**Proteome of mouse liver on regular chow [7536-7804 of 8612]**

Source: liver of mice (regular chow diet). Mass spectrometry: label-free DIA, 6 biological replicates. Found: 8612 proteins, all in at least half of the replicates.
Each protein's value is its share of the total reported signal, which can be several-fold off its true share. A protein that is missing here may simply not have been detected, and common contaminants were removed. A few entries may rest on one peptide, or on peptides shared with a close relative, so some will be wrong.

Uvssa (UV-stimulated scaffold protein A) [Q9D479]: 0.95 ppm, seen in 5 of 6; Atrnl1 (Attractin-like protein 1) [Q6A051]: 0.95 ppm; Fbxw2 (F-box/WD repeat-containing protein 2) [Q60584]: 0.95 ppm, seen in 5 of 6; Cmklr1 (Chemerin-like receptor 1) [P97468]: 0.95 ppm; Pias1 (E3 SUMO-protein ligase PIAS1) [O88907]: 0.95 ppm; Apbb2 (Amyloid beta precursor protein binding family B member 2) [Q9DBR4]: 0.95 ppm; Poll (DNA polymerase lambda) [Q9QXE2]: 0.95 ppm; Chst14 (Carbohydrate sulfotransferase 14) [Q80V53]: 0.95 ppm; Ugt2b38 (UDP glucuronosyltransferase 2 family, polypeptide B38) [Q91WH2]: 0.95 ppm; Cd55 (Complement decay-accelerating factor, GPI-anchored) [Q61475]: 0.95 ppm; Clec7a (C-type lectin domain family 7 member A) [Q6QLQ4]: 0.95 ppm; Gna14 (Guanine nucleotide-binding protein subunit alpha-14) [P30677]: 0.95 ppm; Igkv2-109 (Immunoglobulin kappa variable 2-109) [A0A075B5K6]: 0.95 ppm; N4bp2l2 (NEDD4-binding protein 2-like 2) [Q8JZS6]: 0.95 ppm; Bmpr2 (Bone morphogenetic protein receptor type-2) [O35607]: 0.95 ppm, seen in 5 of 6; Snx25 (Sorting nexin-25) [Q3ZT31]: 0.95 ppm; Rsrc1 (Serine/Arginine-related protein 53) [Q9DBU6]: 0.95 ppm; Itpr3 (Inositol 1,4,5-trisphosphate-gated calcium channel ITPR3) [P70227]: 0.95 ppm; Chd7 (Chromodomain-helicase-DNA-binding protein 7) [A2AJK6]: 0.94 ppm, seen in 5 of 6; Tubb4a (Tubulin beta-4A chain) [Q9D6F9]: 0.94 ppm; Arl5b (ADP-ribosylation factor-like protein 5B) [Q9D4P0]: 0.94 ppm, seen in 4 of 6; Kri1 (Protein KRI1 homolog) [Q8VDQ9]: 0.94 ppm, seen in 5 of 6; Rarres1 (Retinoic acid receptor responder (tazarotene induced) 1) [F6ZIS7]: 0.94 ppm, seen in 5 of 6; Ankrd13c (Ankyrin repeat domain-containing protein 13C) [Q3UX43]: 0.94 ppm; Fam177a1 (Protein FAM177A1) [Q8BR63]: 0.94 ppm, seen in 4 of 6; Ubl3 (Ubiquitin-like protein 3) [Q9Z2M6]: 0.94 ppm, seen in 5 of 6; Pphln1 (Periphilin-1) [Q8K2H1]: 0.94 ppm.
Pgcka1 (PDCD10 and GCKIII kinases-associated protein 1) [Q99K99]: 0.94 ppm; Tenm3 (Teneurin-3) [Q9WTS6]: 0.94 ppm; Q8BGC1 (UPF0489 protein C5orf22 homolog): 0.94 ppm; Haus2 (HAUS augmin-like complex subunit 2) [Q9CQS9]: 0.93 ppm; Pld2 (Phospholipase D2) [P97813]: 0.93 ppm; Tk1 (Thymidine kinase, cytosolic) [P04184]: 0.93 ppm; Ddx59 (Probable ATP-dependent RNA helicase DDX59) [Q9DBN9]: 0.93 ppm; Zfp825 (Zinc finger protein 825) [A0A1Y7VK00]: 0.93 ppm; Aste1 (Single-strand DNA endonuclease ASTE1) [Q8BIR2]: 0.93 ppm; Slc17a9 (Voltage-gated purine nucleotide uniporter SLC17A9) [Q8VCL5]: 0.93 ppm; Znf687 (Zinc finger protein 687) [Q9D2D7]: 0.93 ppm; Rerg (Ras-related and estrogen-regulated growth inhibitor) [Q8R367]: 0.93 ppm; Znf385a (Zinc finger protein 385A) [Q8VD12]: 0.93 ppm, seen in 5 of 6; Znf609 (Zinc finger protein 609) [Q8BZ47]: 0.93 ppm; Shq1 (Protein SHQ1 homolog) [Q7TMX5]: 0.93 ppm; Terf2ip (Telomeric repeat-binding factor 2-interacting protein 1) [Q91VL8]: 0.93 ppm; Rfx5 (DNA-binding protein Rfx5) [Q9JL61]: 0.93 ppm; Slc5a6 (Sodium-dependent multivitamin transporter) [Q5U4D8]: 0.93 ppm; Pnpla2 (Patatin-like phospholipase domain-containing protein 2) [Q8BJ56]: 0.93 ppm; Dixdc1 (Dixin) [Q80Y83]: 0.93 ppm; Polr3k (DNA-directed RNA polymerase III subunit RPC10) [Q9CQZ7]: 0.93 ppm; Ccpg1 (Cell cycle progression protein 1) [Q640L3]: 0.93 ppm; Uqcc3 (Ubiquinol-cytochrome-c reductase complex assembly factor 3) [Q8K2T4]: 0.93 ppm, seen in 4 of 6; Pabir1 (P2R1A-PPP2R2A-interacting phosphatase regulator 1) [Q9DB52]: 0.92 ppm, seen in 5 of 6; Klhl36 (Kelch-like protein 36) [Q8R124]: 0.92 ppm, seen in 4 of 6; Rrp36 (Ribosomal RNA processing protein 36 homolog) [Q3UFY0]: 0.92 ppm; Zeb2 (Zinc finger E-box-binding homeobox 2) [Q9R0G7]: 0.92 ppm.
Nudt18 (8-oxo-dGDP phosphatase NUDT18) [Q3U2V3]: 0.92 ppm, seen in 4 of 6; Tnrc6c (Trinucleotide repeat-containing gene 6C protein) [Q3UHC0]: 0.92 ppm; Tcaf2 (TRPM8 channel-associated factor 2) [Q921K8]: 0.92 ppm; Abl1 (Tyrosine-protein kinase ABL1) [P00520]: 0.92 ppm; Fcgbp (Fc fragment of IgG binding protein) [E9Q9C6]: 0.92 ppm; Tmcc2 (Transmembrane and coiled-coil domains protein 2) [Q80W04]: 0.92 ppm; Ubn1 (Ubinuclein-1) [Q4G0F8]: 0.92 ppm; Dnmt3a (DNA (cytosine-5)-methyltransferase 3A) [O88508]: 0.92 ppm; Eef2kmt (Protein-lysine N-methyltransferase EEF2KMT) [Q3UZW7]: 0.91 ppm; Elf1 (ETS-related transcription factor Elf-1) [Q60775]: 0.91 ppm; Ctnnal1 (Alpha-catulin) [O88327]: 0.91 ppm; Cep85 (Centrosomal protein of 85 kDa) [Q8BMK0]: 0.91 ppm; Nfatc2ip (NFATC2-interacting protein) [O09130]: 0.91 ppm, seen in 4 of 6; Atr (Serine/threonine-protein kinase ATR) [Q9JKK8]: 0.91 ppm; Iqsec2 (IQ motif and SEC7 domain-containing protein 2) [Q5DU25]: 0.91 ppm; C5ar1 (C5a anaphylatoxin chemotactic receptor 1) [P30993]: 0.91 ppm; Rad54l2 (Helicase ARIP4) [Q99NG0]: 0.91 ppm; Grk5 (G protein-coupled receptor kinase 5) [Q8VEB1]: 0.91 ppm; rp9 (Retinitis pigmentosa 9 protein homolog) [P97762]: 0.91 ppm; Csl (Citrate synthase) [Q80X68]: 0.9 ppm, seen in 3 of 6; Svip (Small VCP/p97-interacting protein) [Q3UZP4]: 0.9 ppm; Abca7 (ATP-binding cassette sub-family A member 7) [Q91V24]: 0.9 ppm; Scaf4 (SR-related and CTD-associated factor 4) [Q7TSH6]: 0.9 ppm; Pgap2 (Acyltransferase PGAP2) [Q3TQR0]: 0.9 ppm, seen in 4 of 6; Tgfb1 (Transforming growth factor beta-1 proprotein) [P04202]: 0.9 ppm, seen in 4 of 6; Q80X32 (UPF0461 protein C5orf24 homolog): 0.9 ppm; Rad17 (Cell cycle checkpoint protein RAD17) [Q6NXW6]: 0.9 ppm, seen in 5 of 6.
Scaf1 (Splicing factor, arginine/serine-rich 19) [Q5U4C3]: 0.9 ppm; Alkbh4 (Alpha-ketoglutarate-dependent dioxygenase alkB homolog 4) [Q9D8F1]: 0.9 ppm; Map4k2 (Mitogen-activated protein kinase kinase kinase kinase 2) [Q61161]: 0.9 ppm; Shkbp1 (SH3KBP1-binding protein 1) [Q6P7W2]: 0.9 ppm; Hemk1 (MTRF1L release factor glutamine methyltransferase) [Q921L7]: 0.9 ppm; Cma1 (Chymase) [P21844]: 0.89 ppm, seen in 3 of 6; Cep135 (Centrosomal protein of 135 kDa) [Q6P5D4]: 0.89 ppm; Ctsg (Cathepsin G) [P28293]: 0.89 ppm, seen in 3 of 6; Med28 (Mediator of RNA polymerase II transcription subunit 28) [Q920D3]: 0.89 ppm, seen in 3 of 6; Slc1a4 (Neutral amino acid transporter A) [O35874]: 0.89 ppm, seen in 5 of 6; Dcaf10 (DDB1- and CUL4-associated factor 10) [A2AKB9]: 0.89 ppm; Nprl3 (GATOR1 complex protein NPRL3) [Q8VIJ8]: 0.89 ppm; Nxpe2 (NXPE family member 2) [Q3U095]: 0.89 ppm, seen in 4 of 6; Fbxo45 (F-box/SPRY domain-containing protein 1) [Q8K3B1]: 0.89 ppm; Irak2 (Interleukin-1 receptor-associated kinase-like 2) [Q8CFA1]: 0.89 ppm; Phldb3 (Pleckstrin homology like domain, family B, member 3) [E9QAF4]: 0.89 ppm; Rgs10 (Regulator of G-protein signaling 10) [Q9CQE5]: 0.89 ppm; Appbp2 (Amyloid protein-binding protein 2) [Q9DAX9]: 0.89 ppm; Znf672 (Zinc finger protein 672) [Q99LH4]: 0.89 ppm; Pias4 (E3 SUMO-protein ligase PIAS4) [Q9JM05]: 0.88 ppm; Kdr (Vascular endothelial growth factor receptor 2) [P35918]: 0.88 ppm; Mga (MAX gene-associated protein) [A2AWL7]: 0.88 ppm; Agap1 (Arf-GAP with GTPase, ANK repeat and PH domain-containing protein 1) [Q8BXK8]: 0.88 ppm; Ogfrl1 (Opioid growth factor receptor-like protein 1) [Q8VE52]: 0.88 ppm; Rab28 (Ras-related protein Rab-28) [Q99KL7]: 0.88 ppm; Chfr (E3 ubiquitin-protein ligase CHFR) [Q810L3]: 0.88 ppm; Q9D7E4 (UPF0449 protein C19orf25 homolog): 0.88 ppm, seen in 5 of 6.
Treh (Trehalase) [Q9JLT2]: 0.88 ppm, seen in 5 of 6; Znf131 (Zinc finger protein 131) [Q8K3J5]: 0.88 ppm; Apc (Adenomatous polyposis coli protein) [Q61315]: 0.88 ppm; Srsf11 (Serine and arginine-rich splicing factor 11) [Q3UIX4]: 0.88 ppm; Dmwd (Dystrophia myotonica WD repeat-containing protein) [Q08274]: 0.87 ppm, seen in 4 of 6; Apobr (Apolipoprotein B receptor) [Q8VBT6]: 0.87 ppm; Rif1 (Telomere-associated protein RIF1) [Q6PR54]: 0.87 ppm; Rnf187 (E3 ubiquitin-protein ligase RNF187) [Q8BFX1]: 0.87 ppm; Prdm10 (PR domain zinc finger protein 10) [Q3UTQ7]: 0.87 ppm; Zmym3 (Zinc finger MYM-type protein 3) [Q9JLM4]: 0.87 ppm; Rnf146 (E3 ubiquitin-protein ligase RNF146) [Q9CZW6]: 0.87 ppm, seen in 5 of 6; C1qtnf5 (Complement C1q tumor necrosis factor-related protein 5) [Q8K479]: 0.87 ppm; 9930111J21Rik1 (RIKEN cDNA 9930111J21 gene 1) [Q5SVP0]: 0.86 ppm; Rdh5 (Retinol dehydrogenase 5) [O55240]: 0.86 ppm, seen in 4 of 6; Rabl2 (Rab-like protein 2A) [E9Q9D5]: 0.86 ppm; Myo9a (Unconventional myosin-IXa) [Q8C170]: 0.86 ppm; Dcun1d4 (DCN1-like protein 4) [Q8CCA0]: 0.86 ppm; Lyrm1 (LYR motif-containing protein 1) [Q9CQB7]: 0.86 ppm, seen in 4 of 6; Phip (PH-interacting protein) [Q8VDD9]: 0.86 ppm; Slc17a5 (Sialin) [Q8BN82]: 0.86 ppm; Cep131 (Centrosomal protein of 131 kDa) [Q62036]: 0.86 ppm; Crb3 (Protein crumbs homolog 3) [Q8QZT4]: 0.86 ppm; Ccdc141 (Coiled-coil domain-containing protein 141) [E9Q8Q6]: 0.86 ppm; Cul7 (Cullin-7) [Q8VE73]: 0.86 ppm; Igfbp5 (Insulin-like growth factor-binding protein 5) [Q07079]: 0.86 ppm, seen in 5 of 6; Acvr2a (Activin receptor type-2A) [P27038]: 0.86 ppm, seen in 4 of 6; Ighv1-74 (Immunoglobulin heavy variable V1-74) [A0A075B5Y1]: 0.86 ppm.
Pde1a (Dual specificity calcium/calmodulin-dependent 3',5'-cyclic nucleotide phosphodiesterase 1A) [Q61481]: 0.86 ppm; Znf652 (Zinc finger protein 652) [Q5DU09]: 0.86 ppm; Slc35b4 (Nucleotide sugar transporter SLC35B4) [Q8CIA5]: 0.85 ppm, seen in 3 of 6; Znf24 (Zinc finger protein 24) [Q91VN1]: 0.85 ppm; Ushbp1 (Harmonin-binding protein USHBP1) [Q8R370]: 0.85 ppm; Nr2c2 (Nuclear receptor subfamily 2 group C member 2) [P49117]: 0.85 ppm; Papln (Papilin) [Q9EPX2]: 0.85 ppm, seen in 5 of 6; Plin4 (Perilipin-4) [O88492]: 0.85 ppm, seen in 4 of 6; Klhl24 (Kelch-like protein 24) [Q8BRG6]: 0.85 ppm; Igkv8-24 (Immunoglobulin kappa chain variable 8-24) [A0A140T8P5]: 0.85 ppm, seen in 5 of 6; Tubb3 (Tubulin beta-3 chain) [Q9ERD7]: 0.85 ppm, seen in 5 of 6; Synm (Synemin) [Q70IV5]: 0.85 ppm, seen in 5 of 6; Syde1 (Rho GTPase-activating protein SYDE1) [Q9DBZ9]: 0.85 ppm; Kctd17 (Potassium channel tetramerisation domain containing 17) [E0CYQ0]: 0.84 ppm; Arid4a (AT-rich interactive domain-containing protein 4A) [F8VPQ2]: 0.84 ppm; Aqp11 (Aquaporin-11) [Q8BHH1]: 0.84 ppm; Fbxw8 (F-box/WD repeat-containing protein 8) [Q8BIA4]: 0.84 ppm; Fiz1 (Flt3-interacting zinc finger protein 1) [Q9WTJ4]: 0.84 ppm, seen in 3 of 6; Rexo1 (RNA exonuclease 1 homolog) [Q7TT28]: 0.84 ppm; Camk1d (Calcium/calmodulin-dependent protein kinase type 1D) [Q8BW96]: 0.84 ppm; Parp2 (Poly [ADP-ribose] polymerase 2) [O88554]: 0.84 ppm; Wdr47 (WD repeat-containing protein 47) [Q8CGF6]: 0.84 ppm; Ror1 (Inactive tyrosine-protein kinase transmembrane receptor ROR1) [Q9Z139]: 0.84 ppm; Lrrc58 (Leucine-rich repeat-containing protein 58) [Q3UGP9]: 0.84 ppm; Wrap73 (WD repeat-containing protein WRAP73) [Q9JM98]: 0.84 ppm; Plekha1 (Pleckstrin homology domain-containing family A member 1) [Q8BUL6]: 0.84 ppm; Ihh (Indian hedgehog protein) [P97812]: 0.84 ppm.
Pik3r2 (Phosphatidylinositol 3-kinase regulatory subunit beta) [O08908]: 0.84 ppm; Btk (Tyrosine-protein kinase BTK) [P35991]: 0.83 ppm, seen in 5 of 6; Nepro (Nucleolus and neural progenitor protein) [Q8R2U2]: 0.83 ppm, seen in 5 of 6; Cdk16 (Cyclin-dependent kinase 16) [Q04735]: 0.83 ppm; Hdac5 (Histone deacetylase 5) [Q9Z2V6]: 0.83 ppm; Pik3cd (Phosphatidylinositol 4,5-bisphosphate 3-kinase catalytic subunit delta isoform) [O35904]: 0.83 ppm; Xpa (DNA repair protein complementing XP-A cells homolog) [Q64267]: 0.83 ppm; Trmt10a (tRNA methyltransferase 10 homolog A) [Q8C1Z8]: 0.83 ppm; Ctf1 (Cardiotrophin-1) [Q60753]: 0.83 ppm, seen in 5 of 6; Eri1 (3'-5' exoribonuclease 1) [Q7TMF2]: 0.83 ppm; Sdc2 (Syndecan-2) [P43407]: 0.83 ppm, seen in 5 of 6; Gid4 (Glucose-induced degradation protein 4 homolog) [Q9CPY6]: 0.83 ppm; Dyrk1b (Dual specificity tyrosine-phosphorylation-regulated kinase 1B) [Q9Z188]: 0.83 ppm, seen in 4 of 6; Slc13a3 (Na(+)/dicarboxylate cotransporter 3) [Q91Y63]: 0.83 ppm, seen in 5 of 6; Cfap410 (Cilia- and flagella-associated protein 410) [Q8C6G1]: 0.83 ppm, seen in 4 of 6; Slc16a2 (Monocarboxylate transporter 8) [O70324]: 0.83 ppm, seen in 5 of 6; Pja2 (E3 ubiquitin-protein ligase Praja-2) [Q80U04]: 0.83 ppm; Dennd1b (DENN domain-containing protein 1B) [Q3U1T9]: 0.83 ppm; Abca9 (ATP-binding cassette sub-family A member 9) [Q8K449]: 0.83 ppm; Ttf2 (Transcription termination factor 2) [Q5NC05]: 0.83 ppm; Slc2a3 (Solute carrier family 2, facilitated glucose transporter member 3) [P32037]: 0.83 ppm, seen in 5 of 6; Ap5s1 (AP-5 complex subunit sigma-1) [Q9D742]: 0.83 ppm, seen in 3 of 6; Dnaaf9 (Dynein axonemal assembly factor 9) [Q7TT23]: 0.83 ppm; Mideas (Mitotic deacetylase associated SANT domain protein) [E9Q2I4]: 0.83 ppm; Stk11ip (Serine/threonine-protein kinase 11-interacting protein) [Q3TAA7]: 0.83 ppm; Msl1 (Male-specific lethal 1 homolog) [Q6PDM1]: 0.83 ppm; Tef (Thyrotroph embryonic factor) [Q9JLC6]: 0.83 ppm.
Neil1 (Endonuclease 8-like 1) [Q8K4Q6]: 0.82 ppm; Bltp1 (Bridge-like lipid transfer protein family member 1) [A2AAE1]: 0.82 ppm; Topors (E3 ubiquitin-protein ligase Topors) [Q80Z37]: 0.82 ppm, seen in 5 of 6; Smtn (Smoothelin) [Q921U8]: 0.82 ppm, seen in 5 of 6; Epha1 (Ephrin type-A receptor 1) [Q60750]: 0.82 ppm; Cgref1 (Cell growth regulator with EF hand domain protein 1) [Q8R1U2]: 0.82 ppm, seen in 5 of 6; Tubgcp6 (Gamma-tubulin complex component 6) [G5E8P0]: 0.82 ppm; Dedd (Death effector domain-containing protein) [Q9Z1L3]: 0.82 ppm, seen in 5 of 6; Lect2 (Leukocyte cell-derived chemotaxin-2) [O88803]: 0.82 ppm, seen in 5 of 6; P33monox (Putative monooxygenase p33MONOX) [Q9DBN4]: 0.82 ppm, seen in 5 of 6; Irag2 (Inositol 1,4,5-triphosphate receptor associated 2) [Q60664]: 0.81 ppm; Akap7 (A-kinase anchor protein 7 isoform gamma) [Q7TN79]: 0.81 ppm; Desi2 (Deubiquitinase DESI2) [Q9D291]: 0.81 ppm; Osbpl5 (Oxysterol-binding protein-related protein 5) [Q9ER64]: 0.81 ppm; Atxn1l (Ataxin-1-like) [P0C7T6]: 0.81 ppm; Slc35c2 (Solute carrier family 35 member C2) [Q8VCX2]: 0.81 ppm, seen in 3 of 6; Zscan21 (Zinc finger and SCAN domain-containing protein 21) [Q07231]: 0.81 ppm; Igkv12-46 (Immunoglobulin kappa variable 12-46) [A0A140T8P6]: 0.81 ppm, seen in 5 of 6; Nprl2 (GATOR1 complex protein NPRL2) [Q9WUE4]: 0.8 ppm; Arl14ep (ARL14 effector protein) [Q8BIX3]: 0.8 ppm; Sfmbt1 (Scm-like with four MBT domains protein 1) [Q9JMD1]: 0.8 ppm; Tspyl1 (Testis-specific Y-encoded-like protein 1) [O88852]: 0.8 ppm, seen in 5 of 6; Cep97 (Centrosomal protein of 97 kDa) [Q9CZ62]: 0.8 ppm; Ncoa6 (Nuclear receptor coactivator 6) [Q9JL19]: 0.8 ppm; Abtb1 (Ankyrin repeat and BTB/POZ domain-containing protein 1) [Q99LJ2]: 0.8 ppm; Tfpt (TCF3 fusion partner homolog) [Q3U1J1]: 0.8 ppm; Golt1a (Vesicle transport protein GOT1A) [Q9DCQ3]: 0.8 ppm, seen in 5 of 6.
Emsy (BRCA2-interacting transcriptional repressor EMSY) [Q8BMB0]: 0.8 ppm, seen in 5 of 6; Q922M7 (Ashwin): 0.8 ppm; Ctdspl2 (CTD small phosphatase-like protein 2) [Q8BG15]: 0.8 ppm; Hspb6 (Heat shock protein beta-6) [Q5EBG6]: 0.79 ppm, seen in 5 of 6; Ciao2b (Cytosolic iron-sulfur assembly component 2B) [Q9D187]: 0.79 ppm, seen in 5 of 6; Ankrd33b (Ankyrin repeat domain-containing protein 33B) [Q3U0L2]: 0.79 ppm; Mief2 (Mitochondrial dynamics protein MID49) [Q5NCS9]: 0.79 ppm; Dele1 (DAP3-binding cell death enhancer 1) [Q9DCV6]: 0.79 ppm, seen in 3 of 6; Ercc6 (DNA excision repair protein ERCC-6) [F8VPZ5]: 0.79 ppm; Fbxw4 (F-box/WD repeat-containing protein 4) [Q9JMJ2]: 0.79 ppm; Unc13d (Protein unc-13 homolog D) [B2RUP2]: 0.79 ppm; Klhdc2 (Kelch domain-containing protein 2) [Q4G5Y1]: 0.79 ppm; Haus1 (HAUS augmin-like complex subunit 1) [Q8BHX1]: 0.79 ppm; Sin3b (Paired amphipathic helix protein Sin3b) [Q62141]: 0.78 ppm; Gp5 (Platelet glycoprotein V) [O08742]: 0.78 ppm; Gtf2a2 (Transcription initiation factor IIA subunit 2) [Q80ZM7]: 0.78 ppm; Krcc1 (Lysine-rich coiled-coil protein 1) [Q99JT5]: 0.78 ppm; Nek4 (Serine/threonine-protein kinase Nek4) [Q9Z1J2]: 0.78 ppm; Fbxo31 (F-box only protein 31) [Q3TQF0]: 0.78 ppm; Rbmx2 (RNA-binding motif protein, X-linked 2) [Q8R0F5]: 0.78 ppm; Trim44 (Tripartite motif-containing protein 44) [Q9QXA7]: 0.78 ppm, seen in 5 of 6; Ift140 (Intraflagellar transport protein 140 homolog) [E9PY46]: 0.78 ppm, seen in 5 of 6; Adgre4 (Adhesion G protein-coupled receptor E4) [Q91ZE5]: 0.78 ppm; Zcchc9 (Zinc finger CCHC domain-containing protein 9) [Q8R1J3]: 0.78 ppm; Fap (Prolyl endopeptidase FAP) [P97321]: 0.77 ppm; Cdk10 (Cyclin-dependent kinase 10) [Q3UMM4]: 0.77 ppm; Arap2 (Arf-GAP with Rho-GAP domain, ANK repeat and PH domain-containing protein 2) [Q8BZ05]: 0.77 ppm.
Siglec12 (Sialic acid-binding Ig-like lectin 12) [Q91Y57]: 0.77 ppm; Suco (SUN domain-containing ossification factor) [Q8C341]: 0.77 ppm; Med22 (Mediator of RNA polymerase II transcription subunit 22) [Q62276]: 0.77 ppm; Tmem208 (Transmembrane protein 208) [Q9CR96]: 0.77 ppm; Arfip2 (Arfaptin-2) [Q8K221]: 0.77 ppm; Atg4c (Cysteine protease ATG4C) [Q811C2]: 0.77 ppm; Slc25a26 (Mitochondrial S-adenosylmethionine carrier protein) [Q5U680]: 0.77 ppm, seen in 5 of 6; Fuca2 (Plasma alpha-L-fucosidase) [Q99KR8]: 0.77 ppm; Sp110 (Sp110 nuclear body protein) [Q8BVK9]: 0.77 ppm; Aig1 (Androgen-induced gene 1 protein) [Q9D8B1]: 0.77 ppm, seen in 3 of 6; Igkv8-19 (Immunoglobulin kappa variable 8-19) [A0A140T8M4]: 0.77 ppm; Dpy19l3 (Protein C-mannosyl-transferase DPY19L3) [Q71B07]: 0.76 ppm; Ankrd50 (Ankyrin repeat domain 50) [A6H6J9]: 0.76 ppm, seen in 3 of 6; Tie1 (Tyrosine-protein kinase receptor Tie-1) [Q06806]: 0.76 ppm; Ing4 (Inhibitor of growth protein 4) [Q8C0D7]: 0.76 ppm; Tmem132e (Transmembrane protein 132E) [Q6IEE6]: 0.76 ppm, seen in 5 of 6; Zfyve9 (Zinc finger FYVE domain-containing protein) [A2A8R0]: 0.76 ppm; Mt1 (Metallothionein-1) [P02802]: 0.76 ppm; Jmjd1c (Probable JmjC domain-containing histone demethylation protein 2C) [Q69ZK6]: 0.76 ppm; Znhit6 (Box C/D snoRNA protein 1) [Q3UFB2]: 0.76 ppm; Tbc1d12 (TBC1 domain family member 12) [Q6A039]: 0.76 ppm; Snx16 (Sorting nexin-16) [Q8C080]: 0.76 ppm, seen in 5 of 6; Amy2a5 (Pancreatic alpha-amylase 2a5) [P00688]: 0.76 ppm, seen in 4 of 6; Prim1 (DNA primase small subunit) [P20664]: 0.76 ppm; Orai1 (Calcium release-activated calcium channel protein 1) [Q8BWG9]: 0.76 ppm; Fbxl17 (F-box/LRR-repeat protein 17) [Q9QZN1]: 0.76 ppm.